## Day-7 trametinib plus nintedanib versus untreated: secretome of mouse 9091 pancreatic cancer cells (1 to 345 of 1380)

Mouse 9091 pancreatic ductal adenocarcinoma cells were treated for 7 days with the MEK inhibitor trametinib together with nintedanib, a multi-kinase inhibitor of VEGF, FGF and PDGF receptors. Their concentrated culture supernatants were compared with those of untreated cells. The combination targets KRAS-driven signalling and was reported to arrest the cell cycle and trigger cell death.

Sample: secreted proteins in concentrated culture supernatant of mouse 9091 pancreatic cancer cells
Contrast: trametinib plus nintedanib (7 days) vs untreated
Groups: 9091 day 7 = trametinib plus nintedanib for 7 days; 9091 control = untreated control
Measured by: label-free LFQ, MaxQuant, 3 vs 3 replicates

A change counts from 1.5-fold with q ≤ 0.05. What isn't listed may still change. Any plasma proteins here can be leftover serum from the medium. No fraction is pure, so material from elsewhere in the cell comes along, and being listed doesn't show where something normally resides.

Of 2693 proteins tested, 711 were higher and 669 lower in “9091 day 7” than in “9091 control”.

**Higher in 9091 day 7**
Negr1 (Neuronal growth regulator 1): 1100-fold, 3/3 agree, q=2e-07; Col12a1 (Collagen alpha-1(XII) chain): 590-fold, 3/3 agree, q=1e-05; Islr (Immunoglobulin superfamily containing leucine-rich repeat protein): 200-fold, 3/3 agree, q=4e-05; Thsd7a (Thrombospondin type-1 domain-containing protein 7A): 130-fold, 3/3 agree, q=2e-07; Cfh (Complement factor H): 120-fold, 3/3 agree, q=1e-05; Numa1 (Nuclear mitotic apparatus protein 1): 57-fold, 3/3 agree, q=9e-05; Ogn (Mimecan): 49-fold, 3/3 agree, q=4e-06; Oplah (5-oxoprolinase): 39-fold, 3/3 agree, q=9e-05; Ccdc80 (Coiled-coil domain-containing protein 80): 36-fold, 3/3 agree, q=0.0001; Serpinb1a (Leukocyte elastase inhibitor A): 34-fold, 3/3 agree, q=3e-05; Angpt1 (Angiopoietin-1): 34-fold, 3/3 agree, q=8e-06; Flrt2 (Leucine-rich repeat transmembrane protein FLRT2): 31-fold, 3/3 agree, q=2e-05.
Dcn (Decorin): 28-fold, 3/3 agree, q=4e-05; C1ra/C1rb (Complement C1r-A subcomponent): 25-fold, 3/3 agree, q=2e-06; Golgb1 (Golgin B1): 24-fold, 3/3 agree, q=1e-05; Sord (Sorbitol dehydrogenase): 23-fold, 3/3 agree, q=1e-05; Prelp (Prolargin): 22-fold, 3/3 agree, q=4e-05; Unc5c (Netrin receptor UNC5C): 22-fold, 3/3 agree, q=0.0007; Ckb (Creatine kinase B-type): 21-fold, 3/3 agree, q=3e-07; Cbr1 (Carbonyl reductase [NADPH] 1): 20-fold, 3/3 agree, q=4e-05; Omd (Osteomodulin): 17-fold, 3/3 agree, q=4e-06; Cd248 (Endosialin): 16-fold, 3/3 agree, q=8e-06; Spon2 (Spondin-2): 16-fold, 3/3 agree, q=2e-05; Gstm2 (Glutathione S-transferase Mu 2): 14-fold, 3/3 agree, q=4e-07.
H1-0 (Histone H1.0): 14-fold, 3/3 agree, q=1e-05; Robo2 (Roundabout homolog 2): 13-fold, 3/3 agree, q=0.003; Asap1 (Arf-GAP with SH3 domain, ANK repeat and PH domain-containing protein 1): 13-fold, 3/3 agree, q=8e-05; Ptgr2 (Prostaglandin reductase 2): 13-fold, 3/3 agree, q=6e-05; Fmod (Fibromodulin): 12-fold, 3/3 agree, q=5e-05; Srrt (Serrate RNA effector molecule homolog): 12-fold, 3/3 agree, q=2e-05; Dkk3 (Dickkopf-related protein 3): 11-fold, 3/3 agree, q=1e-06; Robo1 (Roundabout homolog 1): 11-fold, 3/3 agree, q=0.0001; Cpsf6 (Cleavage and polyadenylation specificity factor subunit 6): 11-fold, 3/3 agree, q=4e-05; Plxdc2 (Plexin domain-containing protein 2): 11-fold, 3/3 agree, q=6e-06; Pter (N-acetyltaurine hydrolase): 11-fold, 3/3 agree, q=3e-05; St3gal4 (CMP-N-acetylneuraminate-beta-galactosamide-alpha-2,3-sialyltransferase 4): 10-fold, 3/3 agree, q=0.0002.
Rcn3 (Reticulocalbin-3): 10-fold, 3/3 agree, q=9e-06; H4c1 (Histone H4): 10-fold, 3/3 agree, q=3e-06; Galk2 (N-acetylgalactosamine kinase): 10-fold, 3/3 agree, q=0.001; Lmnb1 (Lamin-B1): 10-fold, 3/3 agree, q=2e-05; Fubp1 (Far upstream element-binding protein 1): 9.7-fold, 3/3 agree, q=0.002; Lama4 (Laminin subunit alpha-4): 9.7-fold, 3/3 agree, q=1e-05; Ephb3 (Ephrin type-B receptor 3): 9.7-fold, 3/3 agree, q=7e-05; Fhl1 (Four and a half LIM domains protein 1): 9.6-fold, 3/3 agree, q=3e-07; Raly (RNA-binding protein Raly): 9.3-fold, 3/3 agree, q=0.0003; Gmds (GDP-mannose 4,6 dehydratase): 9.3-fold, 3/3 agree, q=0.0005; Samhd1 (Deoxynucleoside triphosphate triphosphohydrolase SAMHD1): 9.3-fold, 3/3 agree, q=9e-06; Luc7l2 (Putative RNA-binding protein Luc7-like 2): 8.9-fold, 3/3 agree, q=1e-05.
Emilin1 (EMILIN-1): 8.8-fold, 3/3 agree, q=0.006; Smpdl3a (Cyclic GMP-AMP phosphodiesterase SMPDL3A): 8.8-fold, 3/3 agree, q=0.002; Ddah2 (Putative hydrolase DDAH2): 8.8-fold, 3/3 agree, q=2e-06; Pdgfrb (Platelet-derived growth factor receptor beta): 8.4-fold, 3/3 agree, q=0.0003; Csad (Cysteine sulfinic acid decarboxylase): 8.4-fold, 3/3 agree, q=1e-05; Mvk (Mevalonate kinase): 8.1-fold, 3/3 agree, q=0.0002; Pgghg (Protein-glucosylgalactosylhydroxylysine glucosidase): 8.1-fold, 3/3 agree, q=6e-05; Bub3 (Mitotic checkpoint protein BUB3): 7.9-fold, 3/3 agree, q=0.001; Tspan8 (Tetraspanin-8): 7.8-fold, 3/3 agree, q=0.0004; Aldoc (Fructose-bisphosphate aldolase C): 7.7-fold, 3/3 agree, q=6e-05; Acadm (Medium-chain specific acyl-CoA dehydrogenase, mitochondrial): 7.6-fold, 3/3 agree, q=0.008; Anpep (Aminopeptidase N): 7.6-fold, 3/3 agree, q=0.002.
H2az2/H2az1 (Histone H2A.V): 7.3-fold, 3/3 agree, q=4e-05; Cbx1 (Chromobox protein homolog 1): 7.1-fold, 3/3 agree, q=8e-05; Tial1 (Nucleolysin TIAR): 7-fold, 3/3 agree, q=0.0001; Srrm2 (Serine/arginine repetitive matrix protein 2): 6.8-fold, 3/3 agree, q=0.0002; Macroh2a1 (Core histone macro-H2A.1): 6.8-fold, 3/3 agree, q=0.0001; Serpinb6b (NK13): 6.6-fold, 3/3 agree, q=2e-06; Cdh1 (Cadherin-1): 6.5-fold, 3/3 agree, q=0.0002; Fbl (rRNA 2'-O-methyltransferase fibrillarin): 6.4-fold, 3/3 agree, q=0.0004; Smarcc2 (SWI/SNF complex subunit SMARCC2): 6.2-fold, 3/3 agree, q=8e-06; Ssc5d (Soluble scavenger receptor cysteine-rich domain-containing protein SSC5D): 6.2-fold, 3/3 agree, q=0.001; Sdha (Succinate dehydrogenase [ubiquinone] flavoprotein subunit, mitochondrial): 6.2-fold, 3/3 agree, q=0.005; Gstm1 (Glutathione S-transferase Mu 1): 5.9-fold, 3/3 agree, q=3e-07.
Mrc2 (C-type mannose receptor 2): 5.8-fold, 3/3 agree, q=0.005; Mat2b (Methionine adenosyltransferase 2 subunit beta): 5.8-fold, 3/3 agree, q=1e-05; H1-5 (Histone H1.5): 5.8-fold, 3/3 agree, q=2e-05; Ak3 (GTP:AMP phosphotransferase AK3, mitochondrial): 5.7-fold, 3/3 agree, q=0.004; Enpp5 (Ectonucleotide pyrophosphatase/phosphodiesterase family member 5): 5.7-fold, 3/3 agree, q=0.0006; Gsta4 (Glutathione S-transferase A4): 5.7-fold, 3/3 agree, q=8e-05; Fzd2/Fzd7 (Frizzled-2): 5.7-fold, 3/3 agree, q=6e-05; Ogdh (2-oxoglutarate dehydrogenase complex component E1): 5.7-fold, 3/3 agree, q=0.03; Acadl (Long-chain specific acyl-CoA dehydrogenase, mitochondrial): 5.5-fold, 3/3 agree, q=0.004; H1-2 (Histone H1.2): 5.5-fold, 3/3 agree, q=4e-05; Loxl3 (Lysyl oxidase homolog 3): 5.4-fold, 3/3 agree, q=0.001; Col6a1 (Collagen alpha-1(VI) chain): 5.4-fold, 3/3 agree, q=0.0003.
Sf1 (Splicing factor 1): 5.4-fold, 3/3 agree, q=0.0002; Idh2 (Isocitrate dehydrogenase [NADP], mitochondrial): 5.3-fold, 3/3 agree, q=0.001; Smoc2 (SPARC-related modular calcium-binding protein 2): 5.1-fold, 3/3 agree, q=0.0001; Api5 (Apoptosis inhibitor 5): 5.1-fold, 3/3 agree, q=7e-05; Aldh3a1 (Aldehyde dehydrogenase, dimeric NADP-preferring): 5.1-fold, 3/3 agree, q=0.003; Cdc5l (Cell division cycle 5-like protein): 5-fold, 3/3 agree, q=0.0006; Ranbp2 (E3 SUMO-protein ligase RanBP2): 4.9-fold, 3/3 agree, q=2e-05; Sod2 (Superoxide dismutase [Mn], mitochondrial): 4.9-fold, 3/3 agree, q=7e-06; Lancl1 (Glutathione S-transferase LANCL1): 4.9-fold, 3/3 agree, q=0.001; Ewsr1 (RNA-binding protein EWS): 4.9-fold, 3/3 agree, q=0.0001; Cirbp (Cold-inducible RNA-binding protein): 4.9-fold, 3/3 agree, q=0.0001; Tgfbr2 (TGF-beta receptor type-2): 4.8-fold, 3/3 agree, q=4e-05.
Serpinb9 (Leukocyte elastase inhibitor): 4.8-fold, 3/3 agree, q=4e-06; Prpf8 (Pre-mRNA-processing-splicing factor 8): 4.8-fold, 3/3 agree, q=0.02; Rbm39 (RNA-binding protein 39): 4.7-fold, 3/3 agree, q=0.002; Vnn1 (Pantetheinase): 4.7-fold, 3/3 agree, q=2e-05; Lmna (Prelamin-A/C): 4.6-fold, 3/3 agree, q=2e-06; Pdgfd (Platelet-derived growth factor D): 4.6-fold, 3/3 agree, q=2e-05; Ccar1 (Cell division cycle and apoptosis regulator protein 1): 4.6-fold, 3/3 agree, q=0.0001; Ech1 (Delta(3,5)-Delta(2,4)-dienoyl-CoA isomerase, mitochondrial): 4.5-fold, 2/2 agree, q=0.01.

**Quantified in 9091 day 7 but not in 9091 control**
Akr1c14 (3-alpha-hydroxysteroid dehydrogenase type 1): 3/3 replicates; Pcdh17 (Protocadherin 17): 3/3 replicates; Phyhd1 (Phytanoyl-CoA dioxygenase domain-containing protein 1): 3/3 replicates; Slc44a2 (Choline transporter-like protein 2): 3/3 replicates; Ivd (Isovaleryl-CoA dehydrogenase, mitochondrial): 3/3 replicates; Adh7 (All-trans-retinol dehydrogenase [NAD(+)] ADH7): 3/3 replicates; Mfap5 (Microfibrillar-associated protein 5): 3/3 replicates; Lmnb2 (Lamin-B2): 3/3 replicates; Znf638 (Zinc finger protein 638): 3/3 replicates; Acaa1a/Acaa1b (3-ketoacyl-CoA thiolase A, peroxisomal): 3/3 replicates; Hcfc1 (Host cell factor 1): 3/3 replicates.
Cxcl15 (C-X-C motif chemokine 15): 3/3 replicates; Tm4sf4 (Transmembrane 4 L6 family member 4): 3/3 replicates; Pcdhb16 (Protocadherin beta 16): 3/3 replicates; Nectin1 (Nectin-1): 3/3 replicates; Tll1 (Tolloid-like protein 1): 3/3 replicates; Zranb2 (Zinc finger Ran-binding domain-containing protein 2): 3/3 replicates; Snrnp40 (U5 small nuclear ribonucleoprotein 40 kDa protein): 3/3 replicates; Fbxo6 (F-box only protein 6): 3/3 replicates; Baz2a (Bromodomain adjacent to zinc finger domain protein 2A): 3/3 replicates; Acads (Short-chain specific acyl-CoA dehydrogenase, mitochondrial): 3/3 replicates; Sod3 (Extracellular superoxide dismutase [Cu-Zn]): 3/3 replicates.
Fabp3 (Fatty acid-binding protein, heart): 3/3 replicates; Tagln (Transgelin): 3/3 replicates; Atp6v1d (V-type proton ATPase subunit D): 3/3 replicates; Ptgds (Prostaglandin-H2 D-isomerase): 3/3 replicates; Tpk1 (Thiamine pyrophosphokinase 1): 3/3 replicates; Itgb5 (Integrin beta-5): 3/3 replicates; Tp53bp1 (TP53-binding protein 1): 3/3 replicates; Vegfd (Vascular endothelial growth factor D): 3/3 replicates; Rbm25 (RNA-binding protein 25): 3/3 replicates; Smarca4 (SWI/SNF-related matrix-associated actin-dependent regulator of chromatin subfamily A member 4): 3/3 replicates; Ecm2 (Extracellular matrix protein 2): 3/3 replicates.
Ubtf (Nucleolar transcription factor 1): 3/3 replicates; Prrx1 (Paired mesoderm homeobox protein 1): 3/3 replicates; Cdkn1b (Cyclin-dependent kinase inhibitor 1B): 3/3 replicates; Spock3 (Testican-3): 3/3 replicates; Txnrd2 (Thioredoxin reductase 2, mitochondrial): 3/3 replicates; Lztfl1 (Leucine zipper transcription factor-like protein 1): 3/3 replicates; Macroh2a2 (Core histone macro-H2A.2): 3/3 replicates; Yap1 (Transcriptional coactivator YAP1): 3/3 replicates; Nlgn2/Nlgn1 (Neuroligin-2): 3/3 replicates; Pfkm (ATP-dependent 6-phosphofructokinase, muscle type): 3/3 replicates; Rbm17 (Splicing factor 45): 3/3 replicates.
Clca1 (Calcium-activated chloride channel regulator 1): 3/3 replicates; Pdcd4 (Programmed cell death protein 4): 3/3 replicates; Srsf11 (Serine and arginine-rich splicing factor 11): 3/3 replicates; Serpini1 (Neuroserpin): 3/3 replicates; Luc7l (Putative RNA-binding protein Luc7-like 1): 3/3 replicates; Fbln7 (Fibulin-7): 3/3 replicates; Stim1 (Stromal interaction molecule 1): 3/3 replicates; Tbl1xr1 (F-box-like/WD repeat-containing protein TBL1XR1): 3/3 replicates; Hfe (Hereditary hemochromatosis protein homolog): 3/3 replicates; Fggy (FGGY carbohydrate kinase domain-containing protein): 3/3 replicates; Tspan7 (Tetraspanin-7): 3/3 replicates.
Git1 (ARF GTPase-activating protein GIT1): 3/3 replicates; Ptprd (Receptor-type tyrosine-protein phosphatase delta): 3/3 replicates; Kctd17 (Potassium channel tetramerisation domain containing 17): 3/3 replicates; Epm2aip1 (EPM2A-interacting protein 1): 3/3 replicates; Hmox1 (Heme oxygenase 1): 3/3 replicates; Mecp2 (Methyl-CpG-binding protein 2): 3/3 replicates; Gpd1l (Glycerol-3-phosphate dehydrogenase 1-like protein): 3/3 replicates; Ints3 (Integrator complex subunit 3): 3/3 replicates; Nrxn1 (Neurexin-1): 3/3 replicates.

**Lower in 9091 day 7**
Nptxr (Neuronal pentraxin receptor): 790-fold, 2/2 agree, q=2e-05; Cst6 (Cystatin E/M): 350-fold, 3/3 agree, q=6e-08; Nptx1 (Neuronal pentraxin-1): 190-fold, 3/3 agree, q=2e-07; Angptl2 (Angiopoietin-related protein 2): 180-fold, 2/2 agree, q=0.0004; Flt1 (Vascular endothelial growth factor receptor 1): 170-fold, 2/2 agree, q=4e-05; Tnfrsf12a (Tumor necrosis factor receptor superfamily member 12A): 110-fold, 3/3 agree, q=2e-07; Sema5a (Semaphorin-5A): 97-fold, 3/3 agree, q=4e-06; Tfrc (Transferrin receptor protein 1): 84-fold, 2/2 agree, q=3e-05; Sema3f (Semaphorin-3F): 79-fold, 2/2 agree, q=2e-06; Esm1 (Endothelial cell-specific molecule 1): 69-fold, 3/3 agree, q=2e-07; Stc2 (Stanniocalcin-2): 46-fold, 3/3 agree, q=1e-06; Timp1 (Metalloproteinase inhibitor 1): 42-fold, 3/3 agree, q=2e-07; Adam19 (Disintegrin and metalloproteinase domain-containing protein 19): 39-fold, 2/2 agree, q=0.0002; Sema3e (Semaphorin-3E): 37-fold, 3/3 agree, q=4e-05; Prune2 (Protein prune homolog 2): 35-fold, 3/3 agree, q=6e-06; P10404 (MLV-related proviral Env polyprotein): 26-fold, 3/3 agree, q=3e-07; Ccn2 (CCN family member 2): 25-fold, 3/3 agree, q=8e-07; H2-K1 (H-2 class I histocompatibility antigen, K-B alpha chain): 24-fold, 3/3 agree, q=3e-07; Ehbp1 (EH domain-binding protein 1): 22-fold, 3/3 agree, q=1e-05; Nrcam (Neuronal cell adhesion molecule): 21-fold, 3/3 agree, q=4e-06; Ank3 (Ankyrin-3): 19-fold, 3/3 agree, q=0.001; Sil1 (Nucleotide exchange factor SIL1): 19-fold, 3/3 agree, q=4e-06; Lamc2 (Laminin subunit gamma-2): 16-fold, 2/2 agree, q=1e-05; Golm1 (Golgi membrane protein 1): 15-fold, 3/3 agree, q=7e-06; Tsku (Tsukushi): 15-fold, 2/2 agree, q=2e-05; Tinagl1 (Tubulointerstitial nephritis antigen-like): 14-fold, 3/3 agree, q=4e-06; Spp1 (Osteopontin): 14-fold, 3/3 agree, q=3e-07; Pcsk9 (Proprotein convertase subtilisin/kexin type 9): 14-fold, 3/3 agree, q=7e-06; Galnt7 (N-acetylgalactosaminyltransferase 7): 14-fold, 3/3 agree, q=0.0006; B4galt6 (Beta-1,4-galactosyltransferase 6): 13-fold, 3/3 agree, q=2e-05.
Mybbp1a (Myb-binding protein 1A): 13-fold, 3/3 agree, q=7e-06; Bdnf (Neurotrophic factor BDNF precursor form): 13-fold, 3/3 agree, q=4e-05; Vldlr (Very low-density lipoprotein receptor): 13-fold, 3/3 agree, q=2e-05; Gcnt2 (Glucosaminyl (N-acetyl) transferase 2 (I blood group)): 13-fold, 3/3 agree, q=0.0001; Cxadr (Coxsackievirus and adenovirus receptor homolog): 12-fold, 3/3 agree, q=4e-06; Tnfrsf22 (Tumor necrosis factor receptor superfamily member 22): 12-fold, 3/3 agree, q=1e-05; Inhba (Inhibin beta A chain): 12-fold, 3/3 agree, q=7e-06; Mcm6 (DNA replication licensing factor MCM6): 12-fold, 3/3 agree, q=4e-06; Pdgfa (Platelet-derived growth factor subunit A): 12-fold, 3/3 agree, q=3e-05; Sema3a (Semaphorin-3A): 11-fold, 3/3 agree, q=2e-05; Ddr2 (Discoidin domain-containing receptor 2): 11-fold, 2/2 agree, q=0.0001; Erfe (Erythroferrone): 11-fold, 2/2 agree, q=2e-05; Cad (Multifunctional protein CAD): 11-fold, 3/3 agree, q=0.0002; St6gal1 (Beta-galactoside alpha-2,6-sialyltransferase 1): 11-fold, 3/3 agree, q=0.001; Os9 (Protein OS-9): 11-fold, 3/3 agree, q=0.001; Ace (Angiotensin-converting enzyme): 10-fold, 3/3 agree, q=7e-05; Il1rl1 (Interleukin-1 receptor-like 1): 10-fold, 3/3 agree, q=0.0002; Scpep1 (Retinoid-inducible serine carboxypeptidase): 10-fold, 3/3 agree, q=1e-06; Sema3b (Semaphorin-3B): 10-fold, 3/3 agree, q=2e-06; Furin (Furin): 10-fold, 2/2 agree, q=0.004; Mcm2 (DNA replication licensing factor MCM2): 10-fold, 2/2 agree, q=0.0003; Axl (Tyrosine-protein kinase receptor UFO): 9.6-fold, 3/3 agree, q=4e-07; Arl6ip1 (ADP-ribosylation factor-like protein 6-interacting protein 1): 9.3-fold, 3/3 agree, q=3e-05; Abcf2 (ATP-binding cassette sub-family F member 2): 9.3-fold, 3/3 agree, q=5e-05; Ldlr (Low-density lipoprotein receptor): 9.3-fold, 3/3 agree, q=6e-06; Sema4b (Semaphorin-4B): 9.1-fold, 3/3 agree, q=4e-07; Nes (Nestin): 9.1-fold, 3/3 agree, q=3e-07; Dcbld2 (Discoidin, CUB and LCCL domain-containing protein 2): 9-fold, 2/2 agree, q=4e-05; Actn3 (Alpha-actinin-3): 8.9-fold, 3/3 agree, q=0.0001; Epha2 (Ephrin type-A receptor 2): 8.7-fold, 3/3 agree, q=1e-06.
Asns (Asparagine synthetase [glutamine-hydrolyzing]): 8.6-fold, 3/3 agree, q=6e-05; Galnt1 (Polypeptide N-acetylgalactosaminyltransferase 1): 8.5-fold, 2/2 agree, q=1e-05; Gpnmb (Transmembrane glycoprotein NMB): 8.5-fold, 3/3 agree, q=6e-05; Cgref1 (Cell growth regulator with EF hand domain protein 1): 8.4-fold, 2/2 agree, q=5e-05; Tnfrsf1b (Tumor necrosis factor receptor superfamily member 1B): 8.2-fold, 3/3 agree, q=1e-05; Ctsl (Procathepsin L): 8.2-fold, 3/3 agree, q=4e-06; Crim1 (Cysteine-rich motor neuron 1 protein): 8-fold, 3/3 agree, q=4e-06; Ltbp1 (Latent-transforming growth factor beta-binding protein 1): 7.9-fold, 3/3 agree, q=1e-06; Lgals9 (Galectin-9): 7.9-fold, 3/3 agree, q=0.0005; Ifitm3 (Interferon-induced transmembrane protein 3): 7.9-fold, 3/3 agree, q=6e-06; Kiaa0319l (Dyslexia-associated protein KIAA0319-like protein): 7.8-fold, 2/2 agree, q=0.0007; Dkk2 (Dickkopf-related protein 2): 7.7-fold, 3/3 agree, q=2e-05; Pla2g7 (Platelet-activating factor acetylhydrolase): 7.4-fold, 3/3 agree, q=4e-06; Sdc4 (Syndecan-4): 7.2-fold, 3/3 agree, q=8e-06; Tnfsf9 (Tumor necrosis factor ligand superfamily member 9): 7.1-fold, 3/3 agree, q=4e-05; Cd44 (CD44 antigen): 6.8-fold, 3/3 agree, q=8e-06; Ppat (Amidophosphoribosyltransferase): 6.8-fold, 3/3 agree, q=0.0008; Fkbp5 (Peptidyl-prolyl cis-trans isomerase FKBP5): 6.7-fold, 3/3 agree, q=6e-06; Crlf2 (Cytokine receptor-like factor 2): 6.6-fold, 3/3 agree, q=4e-05; Rnaset2b/Rnaset2a (Ribonuclease T2-B): 6.6-fold, 3/3 agree, q=5e-06; H2-Q4 (Histocompatibility 2, Q region locus 4): 6.5-fold, 3/3 agree, q=1e-05; Adam9 (Disintegrin and metalloproteinase domain-containing protein 9): 6.5-fold, 3/3 agree, q=3e-05; Papln (Papilin): 6.5-fold, 3/3 agree, q=0.01; Ppt2 (Lysosomal thioesterase PPT2): 6.5-fold, 3/3 agree, q=9e-06; Timp3 (Metalloproteinase inhibitor 3): 6.4-fold, 3/3 agree, q=0.0008; Dst (Dystonin): 6.4-fold, 3/3 agree, q=9e-06; Plod3 (Multifunctional procollagen lysine hydroxylase and glycosyltransferase LH3): 6.4-fold, 3/3 agree, q=2e-06; Rnf213 (E3 ubiquitin-protein ligase RNF213): 6.3-fold, 3/3 agree, q=8e-05; Eps8 (Epidermal growth factor receptor kinase substrate 8): 6.3-fold, 3/3 agree, q=7e-06; Uxs1 (UDP-glucuronic acid decarboxylase 1): 6.2-fold, 3/3 agree, q=2e-05.
Creg1 (Protein CREG1): 6.2-fold, 3/3 agree, q=8e-07; Ifi30 (Gamma-interferon-inducible lysosomal thiol reductase): 6.2-fold, 3/3 agree, q=2e-05; Lgals3bp (Galectin-3-binding protein): 6.1-fold, 3/3 agree, q=8e-07; H2-D1 (H-2 class I histocompatibility antigen, D-B alpha chain): 6-fold, 3/3 agree, q=6e-06; Col6a3 (Collagen alpha-3(VI) chain): 6-fold, 3/3 agree, q=4e-06; L3hypdh (Trans-L-3-hydroxyproline dehydratase): 6-fold, 3/3 agree, q=7e-05; Sdf2 (Stromal cell-derived factor 2): 5.7-fold, 3/3 agree, q=0.0002; Adamtsl3 (ADAMTS-like 3): 5.7-fold, 3/3 agree, q=7e-05; Plaur (Urokinase plasminogen activator surface receptor): 5.6-fold, 3/3 agree, q=2e-05; Reep5 (Receptor expression-enhancing protein 5): 5.6-fold, 3/3 agree, q=2e-05; Tor1b (Torsin-1B): 5.5-fold, 3/3 agree, q=0.0005; Tnfrsf1a (Tumor necrosis factor receptor superfamily member 1A): 5.5-fold, 3/3 agree, q=1e-05; Mcm3 (DNA replication licensing factor MCM3): 5.5-fold, 3/3 agree, q=0.002; Efcab14 (EF-hand calcium-binding domain-containing protein 14): 5.4-fold, 3/3 agree, q=0.0002; Naaa (N-acylethanolamine-hydrolyzing acid amidase): 5.4-fold, 3/3 agree, q=4e-06.

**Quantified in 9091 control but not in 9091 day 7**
Gdf15 (Growth/differentiation factor 15): 3/3 replicates; Areg (Amphiregulin): 3/3 replicates; Pcolce2 (Procollagen C-endopeptidase enhancer 2): 3/3 replicates; Gfra2 (GDNF family receptor alpha-2): 3/3 replicates; Lrp8 (Low-density lipoprotein receptor-related protein 8): 3/3 replicates; Klk10 (Kallikrein j): 3/3 replicates; Ngf (Beta-nerve growth factor): 3/3 replicates; Cdk1 (Cyclin-dependent kinase 1): 3/3 replicates; Serpine1 (Plasminogen activator inhibitor 1): 3/3 replicates; Kpna2 (Importin subunit alpha-1): 3/3 replicates; Anln (Anillin): 3/3 replicates; Tnfrsf9 (Tumor necrosis factor receptor superfamily member 9): 3/3 replicates; Lfng (Beta-1,3-N-acetylglucosaminyltransferase lunatic fringe): 3/3 replicates; Eda2r (Tumor necrosis factor receptor superfamily member 27): 3/3 replicates; Ecm1 (Extracellular matrix protein 1): 3/3 replicates; St3gal1 (CMP-N-acetylneuraminate-beta-galactosamide-alpha-2,3-sialyltransferase 1): 3/3 replicates; Phf11 (PHD finger protein 11): 3/3 replicates; Il34 (Interleukin-34): 3/3 replicates; Mad2l1 (Mitotic spindle assembly checkpoint protein MAD2A): 3/3 replicates; Slc2a1 (Solute carrier family 2, facilitated glucose transporter member 1): 3/3 replicates.
Il2rg (Cytokine receptor common subunit gamma): 3/3 replicates; Cpd (Carboxypeptidase D): 3/3 replicates; Ly75 (Lymphocyte antigen 75): 3/3 replicates; Heg1 (Protein HEG homolog 1): 3/3 replicates; Ccn4 (CCN family member 4): 3/3 replicates; Top2a (DNA topoisomerase 2-alpha): 3/3 replicates; Nomo1 (BOS complex subunit NOMO1): 3/3 replicates; Ndfip1 (NEDD4 family-interacting protein 1): 3/3 replicates; Itgb8 (Integrin beta-8): 3/3 replicates; Gprc5a (Retinoic acid-induced protein 3): 3/3 replicates; Metrn (Meteorin): 3/3 replicates; Bcat1 (Branched-chain-amino-acid aminotransferase, cytosolic): 3/3 replicates; Kif23 (Kinesin-like protein KIF23): 3/3 replicates; Cxcl10 (C-X-C motif chemokine 10): 3/3 replicates; 1500011B03Rik (Predicted gene, 57857): 3/3 replicates; Tor2a (Torsin-2A): 3/3 replicates; Septin10 (Septin-10): 3/3 replicates; Fyb1 (FYN-binding protein 1): 3/3 replicates; Rpl22l1 (Ribosomal protein eL22-like 1): 3/3 replicates; Npdc1 (Neural proliferation differentiation and control protein 1): 3/3 replicates.
Ccbe1 (Collagen and calcium-binding EGF domain-containing protein 1): 3/3 replicates; Mettl3 (N(6)-adenosine-methyltransferase catalytic subunit METTL3): 3/3 replicates; Plekhf2 (Pleckstrin homology domain-containing family F member 2): 3/3 replicates; Txndc16 (Thioredoxin domain-containing protein 16): 3/3 replicates; Fam177a1 (Protein FAM177A1): 3/3 replicates; Serpina3k (Serine protease inhibitor A3K): 3/3 replicates; Ptgs1 (Prostaglandin G/H synthase 1): 3/3 replicates; Kremen1 (Kremen protein 1): 3/3 replicates; Ncapd2 (Condensin complex subunit 1): 3/3 replicates; Mthfd2 (Bifunctional methylenetetrahydrofolate dehydrogenase/cyclohydrolase, mitochondrial): 3/3 replicates; Fam20a (Pseudokinase FAM20A): 3/3 replicates; Mtmr2 (Phosphatidylinositol-3,5-bisphosphate 3-phosphatase MTMR2): 3/3 replicates; Sema4d (Semaphorin-4D): 3/3 replicates; Tmem237 (Transmembrane protein 237): 3/3 replicates; Smc2 (Structural maintenance of chromosomes protein 2): 3/3 replicates; Gemin5 (Gem-associated protein 5): 3/3 replicates; Pip4k2a (Phosphatidylinositol 5-phosphate 4-kinase type-2 alpha): 3/3 replicates; Slmap (Sarcolemmal membrane-associated protein): 3/3 replicates; P4ha2 (Prolyl 4-hydroxylase subunit alpha-2): 3/3 replicates; Tomm70 (Mitochondrial import receptor subunit TOM70): 3/3 replicates.
Pex14 (Peroxisomal membrane protein PEX14): 3/3 replicates; Ptprj (Receptor-type tyrosine-protein phosphatase eta): 3/3 replicates; Snap23/Snap25 (Synaptosomal-associated protein 23): 3/3 replicates; Nubp1 (Cytosolic Fe-S cluster assembly factor NUBP1): 3/3 replicates; Mcm5 (DNA replication licensing factor MCM5): 3/3 replicates; Ifrd1 (Interferon-related developmental regulator 1): 3/3 replicates; Heatr5a (HEAT repeat-containing protein 5A): 3/3 replicates; Pbk (Lymphokine-activated killer T-cell-originated protein kinase): 3/3 replicates; Ifit2 (Interferon-induced protein with tetratricopeptide repeats 2): 3/3 replicates; Mgat4b (Alpha-1,3-mannosyl-glycoprotein 4-beta-N-acetylglucosaminyltransferase B): 3/3 replicates; Mcm7 (DNA replication licensing factor MCM7): 3/3 replicates; Kdm1a (Lysine-specific histone demethylase 1A): 3/3 replicates.

Growth- and ERK-linked proteins such as GDF15, amphiregulin, PAI-1 and the mitotic proteins CDK1 and anillin are not detected in treated supernatants, in line with signalling blockade and cell cycle arrest. Matrix proteoglycans (decorin, mimecan, osteomodulin, fibromodulin, prolargin) and collagen XII increase. Histone H1.0 and other nuclear proteins also rise, likely from cells dying under treatment.